## Trifunctional enzyme subunit alpha, mitochondrial (Hadha) in Rattus norvegicus

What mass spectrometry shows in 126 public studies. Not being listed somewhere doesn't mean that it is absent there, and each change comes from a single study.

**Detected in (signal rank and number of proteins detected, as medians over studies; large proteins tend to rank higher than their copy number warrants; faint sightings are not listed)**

left ventricle [rank 18 of 5400 (1 study)]
heart ventricle [rank 14 of 2100 (1 study)]
right atrium [rank 26 of 5700 (1 study)]
left atrium [rank 26 of 5600 (1 study)]
right ventricle [rank 28 of 3200 (2 studies, 19 to 36)]
R28 cells [rank 45 of 4200 (1 study)]
neurointermediate lobe of pituitary [rank 60 of 7400 (2 studies, 51 to 69)]
bone marrow mesenchymal stromal cells [rank 62 of 7300 (1 study)]
cardiomyocytes [rank 57 of 3500 (4 studies, 17 to 180)]
heart [rank 52 of 2100 (14 studies, middle half 33 to 100)]
oligodendrocyte precursor cells [rank 67 of 3400 (1 study)]
ovary [rank 61 of 2400 (1 study)]
cardiomyocyte-neuron co-culture [rank 64 of 2500 (1 study)]
Sertoli cells [rank 90 of 4400 (1 study)]
heart left ventricle [rank 78 of 3000 (6 studies, 15 to 130)]
atrial cardiomyocytes [rank 120 of 4400 (1 study)]
liver [rank 100 of 3000 (14 studies, middle half 75 to 140)]
plantaris muscle [rank 62 of 1100 (1 study)]
INS-1 cells [rank 140 of 5000 (1 study)]
prostate [rank 130 of 3900 (1 study)]
INS-1E cells [rank 180 of 6300 (2 studies, 65 to 300)]
kidney tubules [rank 180 of 5900 (1 study)]
liver microtissues [rank 77 of 880 (1 study)]
cardiac fibroblasts [rank 140 of 2800 (1 study)]
spermatids [rank 170 of 4200 (1 study)]
spermatocytes [rank 180 of 4300 (1 study)]
glomerulus [rank 220 of 6200 (1 study)]
INS-1 832/13 cells [rank 160 of 3200 (1 study)]
testis [rank 160 of 3000 (4 studies, 120 to 480)]
RCS cells [rank 170 of 3400 (1 study)]
muscle [rank 120 of 1400 (1 study)]
colon [rank 140 of 1800 (1 study)]
cochlea [rank 160 of 2000 (1 study)]
primary hepatocytes [rank 170 of 2200 (1 study)]
spinal dorsal horn [rank 150 of 1700 (1 study)]
ependymal cells [rank 130 of 1100 (1 study)]
cultured neuronal cells [rank 300 of 6300 (1 study)]
kidney [rank 240 of 4000 (6 studies, 160 to 500)]
gastrocnemius muscle [rank 78 of 400 (1 study)]
thymus [rank 250 of 3800 (1 study)]
lateral septum [rank 250 of 3800 (1 study)]
submandibular gland [rank 340 of 4700 (1 study)]
medial prefrontal cortex [rank 340 of 4500 (1 study)]
hippocampus [rank 370 of 4400 (9 studies, middle half 270 to 560)]
NR8383 cells [rank 340 of 3700 (2 studies, 320 to 360)]
skeletal muscle [rank 290 of 2600 (2 studies, 110 to 470)]
frontal cortex [rank 450 of 5800 (2 studies, 260 to 650)]
biotube graft [rank 250 of 1600 (1 study)]
tibialis anterior muscle [rank 160 of 640 (1 study)]
lung [rank 470 of 5100 (3 studies, 280 to 970)]
astrocytes [rank 310 of 2200 (2 studies, 99 to 530)]
spinal cord [rank 550 of 5500 (4 studies, 420 to 760)]
medial amygdala [rank 500 of 4500 (1 study)]
primitive heart tube [rank 650 of 7100 (1 study)]
cerebellar white matter [rank 540 of 4900 (1 study)]
C6 cells [rank 260 of 1100 (2 studies, 88 to 430)]
neocortex [rank 460 of 3300 (1 study)]
nucleus accumbens [rank 640 of 5900 (2 studies, 280 to 1000)]
NR8383 macrophages [rank 320 of 1300 (1 study)]
trigeminal ganglion [rank 630 of 4800 (1 study)]
cortical neurons [rank 530 of 3300 (2 studies, 200 to 860)]
spleen [rank 490 of 2600 (1 study)]
brain [rank 560 of 3200 (9 studies, middle half 380 to 560)]
skin [rank 310 of 780 (1 study)]
cerebral cortex [rank 740 of 3900 (1 study)]
cerebellum molecular layer [rank 860 of 5100 (1 study)]
heart primordium [rank 1100 of 7200 (1 study)]
visual cortex [rank 570 of 1900 (1 study)]
blood [rank 510 of 1400 (1 study)]
retina [rank 440 of 690 (1 study)]
PC12 cells [rank 1400 of 3700 (2 studies, 540 to 2200)]

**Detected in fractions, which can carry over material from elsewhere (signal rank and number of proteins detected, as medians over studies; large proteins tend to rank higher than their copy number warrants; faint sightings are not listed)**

right ventricle, mitochondria [rank 7 of 2500 (1 study)]
heart, mitochondria [rank 8 of 790 (1 study)]
cardiomyocytes, membranes and myofilaments [rank 27 of 1500 (1 study)]
INS-1E cells, membranes [rank 81 of 9300 (1 study)]
frontal cortex, synaptosomes [rank 120 of 6700 (1 study)]
kidney, mitochondria [rank 45 of 810 (1 study)]
prefrontal cortex, synaptosomes [rank 68 of 1800 (1 study)]
hippocampus, synaptoneurosomes [rank 170 of 3800 (1 study)]
hippocampus, synaptosomes [rank 140 of 2100 (1 study)]
liver, microsomes [rank 250 of 5400 (1 study)]
spermatids, manchette [rank 170 of 1700 (1 study)]
spleen, extracellular matrix extract [rank 110 of 480 (1 study)]
INS-1E cells, nucleus [rank 540 of 9300 (1 study)]
cultured neurons, membranes [rank 310 of 2300 (1 study)]
striatum, membranes [rank 390 of 2400 (1 study)]
PC12 cells, culture medium [rank 310 of 1200 (1 study)]
L6 myoblasts, membranes [rank 930 of 6200 (1 study)]

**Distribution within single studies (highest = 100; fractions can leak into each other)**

left ventricle 100, right ventricle 97, right atrium 39, left atrium 39
heart 100, skeletal muscle 39, liver 31, kidney 19, down to spleen 4
kidney 100, testis 78, skeletal muscle 76, lung 34
liver 100, testis 71, kidney 70, brain 31
fractions of INS-1E cells: membranes 100, whole 32, nucleus 28, cytoplasm 1

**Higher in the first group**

angiotumoroid (tumor cells plus microvascular fragments) vs tumor cell spheroid — angiotumoroids of primary rat breast tumor cells co-cultured with adipose-derived microvascular fragments in low-attachment culture vs spheroids of primary rat breast tumor cells grown in low-attachment culture — 1.7-fold (n=4)
3 days of differentiation vs undifferentiated myoblasts — membrane-enriched fraction of rat L6 myoblast cell line differentiated into myotubes — 1.3-fold (n=3)
7-day myotubes vs undifferentiated myoblasts — membrane-enriched fraction of rat L6 myoblast cell line differentiated into myotubes — 1.8-fold (n=3)
ZSF1 obese HFpEF vs WKY control — liver of rats — 1.7-fold (n=5)

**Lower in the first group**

myocardial infarction vs sham operation, 15 days after operation — heart tissue of rats — 1.7-fold (n=3)
15 days vs day of myocardial infarction, untreated — heart tissue of rats — 1.8-fold (n=3)
supravalvar aortic stenosis vs sham control, both sedentary — left ventricle myocardium of adult Wistar rats — 2.1-fold (n=10)
low-dose disulfiram vs control diet — liver of adult male Sprague-Dawley rats fed a standard diet — 1.8-fold (n=8)
high-dose disulfiram vs control diet — liver of adult male Sprague-Dawley rats fed a standard diet — 2.3-fold (n=8)

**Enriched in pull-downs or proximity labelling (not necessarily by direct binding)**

Flag-TSC22D1 pull-down vs Flag vector control, both at 2 mM glucose — anti-FLAG pull-downs from rat INS-1E cells transfected with Flag-TSC22D1 or empty Flag vector vs anti-FLAG pull-downs from rat INS-1E cells transfected with empty Flag vector — 3.1-fold (n=3)
catalytically inactive Tent5a M1 pull-down vs uninduced control pull-down — anti-HA pull-downs from rat INS-1E cells — 3.7-fold (n=4)

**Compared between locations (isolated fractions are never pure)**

brain vs liver — Rattus norvegicus — 3.1-fold lower (n=3)
cardiac fibroblasts vs cardiomyocytes — Rattus norvegicus — 2.1-fold lower (n=3)
cytoplasm vs total lysate — Rattus norvegicus INS-1E cells — 80-fold lower (n=3)
membrane fraction vs total lysate — Rattus norvegicus INS-1E cells — 2.5-fold higher (n=3)
kidney vs lung — Rattus norvegicus — 4-fold higher (n=8, technical repeats)
tubules vs glomeruli, after ex vivo perifusion — Rattus norvegicus — 1.7-fold higher (n=3)
left atrium vs left ventricle — heart tissue of rats — 2.5-fold lower (n=3)
liver vs brain — Rattus norvegicus — 5.2-fold higher (n=8, technical repeats)
lung vs kidney — Rattus norvegicus — 3.1-fold lower (n=4)
skeletal muscle vs liver, both fresh frozen — Rattus norvegicus — 1.7-fold higher (n=4)
right atrium vs right ventricle — heart tissue of rats — 2.4-fold lower (n=3)
skeletal muscle vs heart — Rattus norvegicus — 2.2-fold lower (n=8, technical repeats)